Title: Phosphocarrier protein HPr (ptsH) in Staphylococcus aureus [A0A0H2XHT7]

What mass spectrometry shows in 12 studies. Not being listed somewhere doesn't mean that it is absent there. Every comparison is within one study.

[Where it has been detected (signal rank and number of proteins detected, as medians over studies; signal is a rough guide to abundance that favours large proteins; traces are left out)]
- cultured cells — #150 of 1200 (12 studies, middle half 64 to 170)

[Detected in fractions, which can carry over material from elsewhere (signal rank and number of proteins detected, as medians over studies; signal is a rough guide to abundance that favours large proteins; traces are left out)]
- cultured cells, culture medium — #280 of 1400 (1 study)

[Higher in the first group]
- pooled human serum (2 h) vs RPMI 1640 medium (2 h), in Staphylococcus aureus strain BPH2760 cultured cells: 1.7× (n=6)

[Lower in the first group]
- growth on bovine serum vs growth on BHI, in Staphylococcus aureus JE2 (MRSA) cultures grown on agar: 4.2× (n=5)
- growth in milk vs growth on BHI, in Staphylococcus aureus JE2 (MRSA) cultures grown on agar: 4.8× (n=5)